DEPDC5 (GATOR1 complex protein DEPDC5), Homo sapiens [O75140]

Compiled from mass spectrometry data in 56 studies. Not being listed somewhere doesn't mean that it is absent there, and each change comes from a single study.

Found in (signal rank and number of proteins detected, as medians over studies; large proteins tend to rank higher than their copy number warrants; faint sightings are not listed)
- D283 Med cells  no. 2400 of 9600 (1 study)
- hCMEC/D3 cells  no. 1400 of 3200 (1 study)
- brain  no. 2700 of 6300 (1 study)
- iPSC-derived macrophages  no. 3500 of 9100 (1 study)
- RC-K8 cells  no. 3500 of 7800 (1 study)
- KBM-7 cells  no. 3500 of 7500 (1 study)
- blastocyst  no. 3400 of 5800 (1 study)
- iPSC-derived retinal pigment epithelium  no. 4100 of 7600 (1 study)
- iPSC-derived microglia  no. 3900 of 6700 (2 studies, 3500 to 4400)
- JJN-3 cells  no. 4400 of 8400 (1 study)
- prefrontal cortex  no. 4500 of 8500 (1 study)
- SK-MEL-28 cells  no. 5200 of 11000 (1 study)
- articular chondrocytes  no. 4300 of 7200 (1 study)
- NCI-H929 cells  no. 4900 of 8500 (1 study)
- SH-SY5Y cells  no. 5200 of 9400 (2 studies, 5000 to 5300)
- NCI-H2030 cells  no. 4800 of 7900 (1 study)
- medulloblastoma  no. 4900 of 8200 (1 study)
- medulloblastoma tumor  no. 5000 of 8300 (1 study)
- white matter  no. 4600 of 6900 (1 study)
- induced neurons  no. 4900 of 7800 (2 studies, 3100 to 6800)
- SEM cells  no. 5100 of 8100 (1 study)
- MDA-MB-231 cells  no. 5000 of 7900 (2 studies, 4300 to 5700)
- Merkel cell carcinoma xenograft tumor (Homo sapiens with Mus musculus)  no. 5900 of 11000 (1 study)
- MM.1S cells  no. 5300 of 8300 (1 study)
- HCT116 cells  no. 6100 of 11000 (1 study)
- LS180 cells  no. 6100 of 11000 (1 study)
- 22Rv1 cells  no. 5100 of 7300 (1 study)
- HEK293 cells  no. 6200 of 11000 (1 study)
- NCI-H660 cells  no. 5800 of 9500 (1 study)
- 1321N1 cells  no. 6300 of 11000 (1 study)
- Huh7 cells  no. 6300 of 11000 (1 study)
- LNCaP cells  no. 5700 of 8800 (1 study)
- valve interstitial cells  no. 5200 of 7600 (1 study)
- trophectoderm-like cells  no. 5700 of 8600 (1 study)
- MDA-MB-468 cells  no. 6400 of 11000 (1 study)
- A549 cells (Homo sapiens with Influenza A virus)  no. 5800 of 8600 (1 study)
- NALM-6 cells  no. 5700 of 8100 (1 study)
- COR-L24 cells  no. 5900 of 8500 (1 study)
- induced pluripotent stem cells  no. 6200 of 9600 (1 study)
- lentoid bodies  no. 6100 of 8700 (1 study)
- embryoid bodies  no. 6300 of 9500 (1 study)
- lymphoma cell lines  no. 6300 of 9100 (1 study)

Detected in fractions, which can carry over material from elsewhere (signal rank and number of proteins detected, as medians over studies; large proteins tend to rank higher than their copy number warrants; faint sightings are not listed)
- MDA-MB-231 cells, mitochondria  no. 500 of 2100 (1 study)
- MCF-12F cells, mitochondria  no. 620 of 2100 (1 study)

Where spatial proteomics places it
- cytosol  NCI-H2009 cells
- ribosome  SGBS adipocytes

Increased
- Torin vs DMSO [cultured human cells (FamC set)]: 1.3-fold (n=4)
- embryoid bodies vs iPSCs [embryoid bodies differentiated from human hi12 iPSCs vs human hi12 induced pluripotent stem cells]: 1.4-fold (n=3)
- day 4 vs day 0 of neuronal differentiation [H9 human embryonic stem cells differentiating into induced neurons by NGN2 induction]: 1.3-fold (n=2)
- day 6 vs day 0 of neuronal differentiation [H9 human embryonic stem cells differentiating into induced neurons by NGN2 induction]: 1.5-fold (n=2)
- day 8 vs day 0 of neuronal differentiation [H9 human embryonic stem cells differentiating into induced neurons by NGN2 induction]: 1.5-fold (n=2)
- day 10 vs day 0 of neuronal differentiation [H9 human embryonic stem cells differentiating into induced neurons by NGN2 induction]: 1.6-fold (n=2)
- day 12 vs day 0 of neuronal differentiation [H9 human embryonic stem cells differentiating into induced neurons by NGN2 induction]: 1.6-fold (n=2)
- day 7 of neuronal induction vs undifferentiated iPSCs [human iPSC-derived cells carrying doxycycline-inducible NGN2, cultured feeder-free]: 2.5-fold (n=3)
- day 14 of neuronal induction vs undifferentiated iPSCs [human iPSC-derived cells carrying doxycycline-inducible NGN2, cultured feeder-free]: 2-fold (n=3)
- day 3 of neuronal differentiation vs undifferentiated iPSCs [human KOLF2.1J iPSCs differentiated into neurons in culture]: 1.6-fold (n=5)
- day 10 of neuronal differentiation vs undifferentiated iPSCs [human KOLF2.1J iPSCs differentiated into neurons in culture]: 2.3-fold (n=5)
- day 14 of neuronal differentiation vs undifferentiated iPSCs [human KOLF2.1J iPSCs differentiated into neurons in culture]: 1.6-fold (n=5)
- day 21 of neuronal differentiation vs undifferentiated iPSCs [human KOLF2.1J iPSCs differentiated into neurons in culture]: 2.3-fold (n=5)
- day 28 of neuronal differentiation vs undifferentiated iPSCs [human KOLF2.1J iPSCs differentiated into neurons in culture]: 1.8-fold (n=5)
- 100 nM crenolanib vs DMSO control [extracellular vesicles secreted by human MOLM-14 acute myeloid leukemia cells]: 1.4-fold (n=3)
- 10 nM crenolanib plus 50 nM HPI-1 vs DMSO control [extracellular vesicles secreted by human MOLM-14 acute myeloid leukemia cells]: 1.4-fold (n=3)
- day 18 vs day 0 of neuronal induction, 2D culture [human ReNcell neural stem cells differentiated into neurons]: 1.6-fold (n=2)
- day 3 vs day 0 of neuronal induction, 3D culture [human ReNcell neural stem cells differentiated into neurons]: 1.7-fold (n=2)
- day 8 vs day 0 of neuronal induction, 3D culture [human ReNcell neural stem cells differentiated into neurons]: 2.2-fold (n=2)
- day 18 vs day 0 of neuronal induction, 3D culture [human ReNcell neural stem cells differentiated into neurons]: 1.8-fold (n=2)

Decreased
- EBV infection (2 days) vs uninfected [primary B cells isolated from human peripheral blood and cultured]: 1.4-fold (n=3)
- EBV infection (4 days) vs uninfected [primary B cells isolated from human peripheral blood and cultured]: 1.4-fold (n=3)
- CB093 (24 h) vs DMSO [human HCT-116 colon cancer cells]: 1.5-fold (n=4)
- 48 h after enzymatic dissociation vs undissociated monolayer [human induced pluripotent stem cell-derived retinal pigment epithelium monolayers]: 1.7-fold (n=3)

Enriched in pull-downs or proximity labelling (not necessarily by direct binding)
- TurboID-TMEM192 vs cytosolic TurboID-NES, both after starvation and replenishment [streptavidin pull-downs of biotinylated proteins from human Flp-In T-REx 293 cells expressing TurboID fusions]: quantified only in TMEM192 replenished (n=3)
- lysosomal APEX2 (LAMP1) vs cytosolic APEX2 (NES) [streptavidin pull-downs of APEX2-biotinylated proteins from human HEK293T cells]: 9.3-fold (n=3)
- late endosome/lysosome APEX2 (LAMTOR1) vs cytosolic APEX2 (NES) [streptavidin pull-downs of APEX2-biotinylated proteins from human HEK293T cells]: 11-fold (n=3)

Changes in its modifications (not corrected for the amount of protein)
- S1099 phosphorylation (O75140): 10% serum (10 min) vs untreated [human BT-474 cells]: 66-fold lower (n=4)
- S1530 phosphorylation (O75140): 10% serum (10 min) vs untreated [human HaCaT cells]: 2.1-fold higher (n=4)
- S1530 phosphorylation (O75140): vvDD-IL2 vaccinia virus infection vs mock [human PANC-1 pancreatic carcinoma cells]: 1.3-fold lower (n=4)
- S445 phosphorylation (O75140): DYRK1B-SFB overexpression (doxycycline, 36 h) vs DYRK1B control line [human RPE1 epithelial cells]: 1.3-fold lower (n=2)
- S494 phosphorylation (O75140): 10% serum (10 min) vs untreated [human ML-1 cells]: 22-fold higher (n=4)
- S496 phosphorylation (O75140): MRTX1257 (24 h) vs DMSO [human NCI-H358 lung cancer cells]: 1.5-fold higher (n=4)
- S496 phosphorylation (O75140): 10% serum (10 min) vs untreated [human ML-1 cells]: 40-fold lower (n=4)
- S503 phosphorylation (O75140): rapamycin vs DMSO, both with anti-IgM [human BL-2 Burkitt lymphoma cells]: 2.9-fold lower (n=2)
- S503 phosphorylation (O75140): MRTX1257 (24 h) vs DMSO [human NCI-H358 lung cancer cells]: 1.4-fold higher (n=4)
- S503 phosphorylation (O75140): cisplatin for 24 h vs untreated, V5-CT45 cells [human OVCAR5 ovarian cancer cells]: quantified only in CT45 cisplatin 24h (n=4)
- S503 phosphorylation (O75140): MRTX1257 (72 h) vs DMSO [human SW837 colorectal cancer cells]: 1.3-fold higher (n=4)
- S525 phosphorylation (O75140): DYRK1B-SFB overexpression (doxycycline, 36 h) vs DYRK1B control line [human RPE1 epithelial cells]: 1.3-fold higher (n=2)
- S525 phosphorylation (O75140): MRTX1257 (72 h) vs DMSO [human SW837 colorectal cancer cells]: 1.3-fold higher (n=4)
- S579 phosphorylation (O75140): HBSS starvation (1 h) vs fed DMEM [human A549 cells]: 1.9-fold lower (n=6)
- S579 phosphorylation (O75140): 10% serum (10 min) vs untreated [human HaCaT cells]: 1.5-fold higher (n=4)
- S582 phosphorylation (O75140): 10% serum (10 min) vs untreated [human cardiac myocytes (HCM) in culture]: 1.8-fold higher (n=4)
- S831 phosphorylation (O75140): 10% serum (10 min) vs untreated [human cardiac myocytes (HCM) in culture]: 63-fold lower (n=4)
- S832 phosphorylation (O75140): 10% serum (10 min) vs untreated [human cardiac myocytes (HCM) in culture]: 51-fold higher (n=4)
- Y836 phosphorylation (O75140): 10% serum (10 min) vs untreated [human MIA PaCa-2 cells]: 53-fold higher (n=4)